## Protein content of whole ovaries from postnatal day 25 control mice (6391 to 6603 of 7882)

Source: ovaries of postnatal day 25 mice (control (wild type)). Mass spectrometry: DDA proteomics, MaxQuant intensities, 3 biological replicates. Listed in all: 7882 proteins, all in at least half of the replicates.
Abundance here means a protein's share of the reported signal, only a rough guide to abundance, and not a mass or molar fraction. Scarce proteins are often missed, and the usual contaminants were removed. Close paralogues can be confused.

Wilms tumor protein 1-interacting protein (Wtip): 11 ppm; Secretory carrier-associated membrane protein 5 (Scamp5): 11 ppm; Protein DENND6A (Dennd6a): 11 ppm; Phosphatidylglycerophosphatase and protein-tyrosine phosphatase 1 (Ptpmt1): 11 ppm; DNA polymerase epsilon subunit 2 (Pole2): 11 ppm; Consortin (Cnst): 11 ppm; Carbonic anhydrase 1 (Ca1): 11 ppm; Glutaredoxin-like protein C5orf63 homolog (YD286_MOUSE): 11 ppm; Acyl-CoA:lysophosphatidylglycerol acyltransferase 1 (Lpgat1): 11 ppm; GPN-loop GTPase 1 (Gpn1): 11 ppm; Regulator of G-protein signaling 2 (Rgs2): 11 ppm; Bis(monoacylglycero)phosphate synthase CLN5 (Cln5): 11 ppm; Prolyl 3-hydroxylase OGFOD1 (Ogfod1): 11 ppm; Dual specificity protein kinase TTK (Ttk): 11 ppm; ADP-ribosylation factor-related protein 1 (Arfrp1): 11 ppm; Mediator of RNA polymerase II transcription subunit 20 (Med20): 11 ppm; Centrosomal protein of 85 kDa (Cep85): 11 ppm; 2-hydroxyacyl-CoA lyase 1 (Hacl1): 11 ppm; Transforming growth factor beta-3 proprotein (Tgfb3): 11 ppm; G-protein coupled receptor family C group 5 member B (Gprc5b): 11 ppm; Fos-related antigen 2 (Fosl2): 11 ppm; Creatine kinase U-type, mitochondrial (Ckmt1): 11 ppm; ATP-binding cassette sub-family A member 6 (Abca6): 11 ppm; Forkhead box protein O3 (Foxo3): 11 ppm; Kynurenine--oxoglutarate transaminase 1 (Kyat1): 11 ppm; Autophagy-related protein 13 (Atg13): 11 ppm; Nuclear factor of activated T-cells 5 (Nfat5): 11 ppm; Mismatch repair endonuclease PMS2 (Pms2): 11 ppm; Threonine synthase-like 1 (Thnsl1): 11 ppm.
Leucine-rich repeat-containing protein 14 (Lrrc14): 11 ppm; RAD51-associated protein 1 (Rad51ap1): 11 ppm; Integrin beta-4 (Itgb4): 11 ppm; Membrane-associated phosphatidylinositol transfer protein 2 (Pitpnm2): 11 ppm; Zinc finger protein with KRAB and SCAN domains 1 (Zkscan1): 11 ppm; Serine/threonine-protein kinase TBK1 (Tbk1): 11 ppm; Protein S100-A13 (S100a13): 11 ppm; BRCA1-A complex subunit RAP80 (Uimc1): 11 ppm; TNF receptor-associated factor 6 (Traf6): 11 ppm; BBSome complex member BBS2 (Bbs2): 11 ppm; Zinc finger and SCAN domain-containing protein 26 (Zscan26): 11 ppm; Rho GTPase-activating protein 21 (Arhgap21): 11 ppm; Dual specificity protein kinase CLK3 (Clk3): 11 ppm; Pleckstrin homology domain-containing family H member 3 (Plekhh3): 11 ppm; Acidic fibroblast growth factor intracellular-binding protein (Fibp): 11 ppm; Mechanosensitive cation channel TMEM63A (Tmem63a): 11 ppm; Centrosomal protein of 152 kDa (Cep152): 11 ppm; Sushi repeat-containing protein SRPX2 (Srpx2): 11 ppm; Immunity-related GTPase family M protein 2 (Irgm2): 11 ppm; E3 SUMO-protein ligase ZNF451 (Znf451): 11 ppm; RNA-binding region-containing protein 3 (Rnpc3): 11 ppm; DnaJ homolog subfamily C member 15 (Dnajc15): 11 ppm; Arf-GAP with SH3 domain, ANK repeat and PH domain-containing protein 2 (Asap2): 11 ppm; Proline-rich protein 15 (Prr15): 11 ppm; Synaptotagmin-7 (Syt7): 11 ppm; Hsp90 co-chaperone Cdc37-like 1 (Cdc37l1): 11 ppm; Histone-lysine N-methyltransferase SUV39H1 (Suv39h1): 11 ppm; Ig alpha chain C region (IGHA_MOUSE): 11 ppm; Battenin (Cln3): 11 ppm.
Uncharacterized protein KIAA0930 homolog (K0930_MOUSE): 11 ppm; FYVE, RhoGEF and PH domain-containing protein 4 (Fgd4): 11 ppm; RNA-binding protein 34 (Rbm34): 11 ppm; Myc-associated zinc finger protein (Maz): 11 ppm; Mitofusin-2 (Mfn2): 11 ppm; Flavin-containing monooxygenase 5 (Fmo5): 11 ppm; rRNA N(6)-adenosine-methyltransferase METTL5 (Mettl5): 11 ppm; Histone deacetylase 7 (Hdac7): 11 ppm; Platelet factor 4 (Pf4): 11 ppm; Lysosomal cobalamin transporter ABCD4 (Abcd4): 11 ppm; Cytosolic iron-sulfur assembly component 2A (Ciao2a): 11 ppm; Protein sel-1 homolog 3 (Sel1l3): 11 ppm; Zinc finger protein with KRAB and SCAN domains 3 (Zkscan3): 11 ppm; Heme-binding protein 1 (Hebp1): 11 ppm; KICSTOR complex protein kaptin (Kptn): 11 ppm; Serine/threonine-protein kinase/endoribonuclease IRE1 (Ern1): 11 ppm; Membrane-associated guanylate kinase, WW and PDZ domain-containing protein 3 (Magi3): 11 ppm; Biotin--protein ligase (Hlcs): 11 ppm; Zinc finger protein 8 (Znf8): 11 ppm, found in 2 of 3; Bifunctional apoptosis regulator (Bfar): 11 ppm, found in 2 of 3; Protein-lysine 6-oxidase (Lox): 11 ppm; Steroidogenic acute regulatory protein, mitochondrial (Star): 11 ppm; E3 ubiquitin-protein ligase CBL-B (Cblb): 10 ppm; Nuclear envelope integral membrane protein 1 (Nemp1): 10 ppm; Cyclin-L1 (Ccnl1): 10 ppm; Vacuolar protein sorting-associated protein 37C (Vps37c): 10 ppm; MHC class I-like protein MILL2 (Mill2): 10 ppm; Ig kappa chain V-V region L6 (KV5A6_MOUSE): 10 ppm; G protein-coupled receptor kinase 6 (Grk6): 10 ppm.
Discoidin domain-containing receptor 2 (Ddr2): 10 ppm; Very long chain fatty acid elongase 1 (Elovl1): 10 ppm; H(+)/Cl(-) exchange transporter 4 (Clcn4): 10 ppm; Gigaxonin (Gan): 10 ppm; Exonuclease 3'-5' domain-containing protein 2 (Exd2): 10 ppm; RNA-binding protein 28 (Rbm28): 10 ppm; WD repeat domain-containing protein 83 (Wdr83): 10 ppm; Phosphatidylinositol 4,5-bisphosphate 3-kinase catalytic subunit alpha isoform (Pik3ca): 10 ppm; Nonsense-mediated mRNA decay factor SMG5 (Smg5): 10 ppm; Paired mesoderm homeobox protein 1 (Prrx1): 10 ppm; DNA polymerase delta subunit 4 (Pold4): 10 ppm; Zinc finger protein 787 (Znf787): 10 ppm; Microsomal triglyceride transfer protein large subunit (Mttp): 10 ppm; Protein-associating with the carboxyl-terminal domain of ezrin (Scyl3): 10 ppm; Serum response factor-binding protein 1 (Srfbp1): 10 ppm; Signal-induced proliferation-associated 1-like protein 1 (Sipa1l1): 10 ppm; Pleckstrin homology domain-containing family A member 1 (Plekha1): 10 ppm; Integral membrane protein GPR180 (Gpr180): 10 ppm; Beta-galactosidase-1-like protein (Glb1l): 10 ppm; Intraflagellar transport protein 74 homolog (Ift74): 10 ppm; Phospholipase D1 (Pld1): 10 ppm; H(+)/Cl(-) exchange transporter 7 (Clcn7): 10 ppm; Protein Churchill (Churc1): 10 ppm; Protein SDA1 homolog (Sdad1): 10 ppm; SH3 domain-binding glutamic acid-rich protein (Sh3bgr): 10 ppm; Trinucleotide repeat-containing gene 18 protein (Tnrc18): 10 ppm; Kinase suppressor of Ras 1 (Ksr1): 10 ppm; WD repeat and FYVE domain-containing protein 3 (Wdfy3): 10 ppm; Serine/threonine-protein kinase RIO2 (Riok2): 10 ppm.
ATP-dependent RNA helicase DDX54 (Ddx54): 10 ppm; 5-taurinomethyluridine-[tRNA] synthase subunit GTPB3, mitochondrial (Gtpbp3): 10 ppm; Transmembrane protein 223 (Tmem223): 10 ppm; P2X purinoceptor 7 (P2rx7): 10 ppm; Protein O-mannosyl-transferase 2 (Pomt2): 10 ppm; Centromere protein Q (Cenpq): 10 ppm; Tetraspanin-15 (Tspan15): 10 ppm; BEN domain-containing protein 3 (Bend3): 10 ppm; Cytochrome c oxidase subunit 7A1, mitochondrial (Cox7a1): 10 ppm; Transport and Golgi organization protein 6 homolog (Tango6): 10 ppm; MAU2 chromatid cohesion factor homolog (Mau2): 10 ppm; E3 ubiquitin-protein ligase RNF4 (Rnf4): 10 ppm; Pikachurin (Egflam): 10 ppm; PWWP domain-containing protein 2B (Pwwp2b): 10 ppm; Cullin-9 (Cul9): 10 ppm; N-lysine methyltransferase SETD6 (Setd6): 10 ppm; Zinc finger MYND domain-containing protein 11 (Zmynd11): 10 ppm; Phosphorylase b kinase regulatory subunit beta (Phkb): 10 ppm; Protein NDRG4 (Ndrg4): 10 ppm; Proline and serine-rich protein 2 (Proser2): 10 ppm; Alpha-mannosidase 2x (Man2a2): 10 ppm; Bifunctional peptidase and (3S)-lysyl hydroxylase Jmjd7 (Jmjd7): 10 ppm; Aprataxin (Aptx): 10 ppm; Chromodomain Y-like protein (Cdyl): 10 ppm; Transcription factor 4 (Tcf4): 10 ppm; FYVE, RhoGEF and PH domain-containing protein 3 (Fgd3): 10 ppm; Receptor-type tyrosine-protein phosphatase mu (Ptprm): 10 ppm; Paralemmin-3 (Palm3): 10 ppm; Carbonic anhydrase 5B, mitochondrial (Ca5b): 10 ppm.
Protein KHNYN (Khnyn): 10 ppm; High affinity cAMP-specific and IBMX-insensitive 3',5'-cyclic phosphodiesterase 8A (Pde8a): 10 ppm; Forkhead box protein J3 (Foxj3): 10 ppm; Choline transporter-like protein 3 (Slc44a3): 10 ppm; UPF0489 protein C5orf22 homolog (CE022_MOUSE): 10 ppm; DCN1-like protein 2 (Dcun1d2): 10 ppm; Serine/threonine-protein kinase D2 (Prkd2): 10 ppm; Transcription elongation factor A protein-like 1 (Tceal1): 10 ppm; Ras-related protein Rap-2a (Rap2a): 10 ppm; Mitoguardin 2 (Miga2): 10 ppm; Transcription initiation factor TFIID subunit 3 (Taf3): 10 ppm; Transcription factor Sp2 (Sp2): 10 ppm; Pentatricopeptide repeat-containing protein 2, mitochondrial (Ptcd2): 10 ppm; Glycerol kinase 5 (Gk5): 10 ppm; Nonsense-mediated mRNA decay factor SMG8 (Smg8): 10 ppm; RAC-gamma serine/threonine-protein kinase (Akt3): 10 ppm; Hyaluronan mediated motility receptor (Hmmr): 10 ppm; Anion exchange transporter (Slc26a7): 10 ppm; Formin-like protein 3 (Fmnl3): 10 ppm; tRNA dimethylallyltransferase (Trit1): 10 ppm; Transmembrane protein 176B (Tmem176b): 10 ppm; Pyrroline-5-carboxylate reductase 1, mitochondrial (Pycr1): 10 ppm; NF-kappa-B-repressing factor (Nkrf): 10 ppm; Lipoyl amidotransferase LIPT1, mitochondrial (Lipt1): 10 ppm; XIAP-associated factor 1 (Xaf1): 10 ppm; HAUS augmin-like complex subunit 8 (Haus8): 10 ppm; Sphingosine 1-phosphate receptor 2 (S1pr2): 10 ppm; Retinoblastoma-like protein 1 (Rbl1): 10 ppm; Nucleotidyltransferase MB21D2 (Mb21d2): 10 ppm.
Mediator of RNA polymerase II transcription subunit 11 (Med11): 10 ppm; tRNA methyltransferase 10 homolog A (Trmt10a): 10 ppm; Estrogen receptor (Esr1): 10 ppm; BAG family molecular chaperone regulator 4 (Bag4): 10 ppm; H/ACA ribonucleoprotein complex non-core subunit NAF1 (Naf1): 9.9 ppm; Glucoside xylosyltransferase 1 (Gxylt1): 9.9 ppm; Disks large homolog 5 (Dlg5): 9.9 ppm; Eukaryotic translation initiation factor 2-alpha kinase 3 (Eif2ak3): 9.9 ppm; Chromobox protein homolog 6 (Cbx6): 9.9 ppm; Centromere protein T (Cenpt): 9.9 ppm; Chondroitin sulfate synthase 1 (Chsy1): 9.9 ppm; Cytidine deaminase (Cda): 9.9 ppm; Guanylate-binding protein 5 (Gbp5): 9.9 ppm; Transcription cofactor vestigial-like protein 4 (Vgll4): 9.9 ppm; Serine/threonine-protein kinase MRCK alpha (Cdc42bpa): 9.9 ppm; Kelch repeat and BTB domain-containing protein 11 (Kbtbd11): 9.9 ppm; Coagulation factor XIII B chain (F13b): 9.9 ppm; Golgi pH regulator (Gpr89): 9.9 ppm; Transmembrane protein 143 (Tmem143): 9.9 ppm; Cytochrome b5 reductase 4 (Cyb5r4): 9.9 ppm; 18S rRNA (guanine-N(7))-methyltransferase (Bud23): 9.9 ppm; Solute carrier family 41 member 1 (Slc41a1): 9.9 ppm; Regulator of G-protein signaling 12 (Rgs12): 9.9 ppm; Uncharacterized protein C14orf93 homolog (CN093_MOUSE): 9.9 ppm; Probable fibrosin-1 (Fbrs): 9.9 ppm; Fatty-acid amide hydrolase 1 (Faah): 9.9 ppm; Ubiquitin-conjugating enzyme E2 T (Ube2t): 9.9 ppm; Zinc finger CCCH-type antiviral protein 1-like (Zc3hav1l): 9.9 ppm; Macrophage-stimulating protein receptor (Mst1r): 9.8 ppm.
Transcriptional repressor NF-X1 (Nfx1): 9.8 ppm; Zinc finger protein 385A (Znf385a): 9.8 ppm; Arylsulfatase G (Arsg): 9.8 ppm; Beta-chimaerin (Chn2): 9.8 ppm; Probable ATP-dependent RNA helicase DDX59 (Ddx59): 9.8 ppm; Nuclear receptor-binding factor 2 (Nrbf2): 9.8 ppm; Adhesion G protein-coupled receptor A2 (Adgra2): 9.8 ppm; Polyamine deacetylase HDAC10 (Hdac10): 9.8 ppm; Large ribosomal subunit protein uL30m (Mrpl30): 9.8 ppm; Sodium-coupled neutral amino acid transporter 7 (Slc38a7): 9.8 ppm.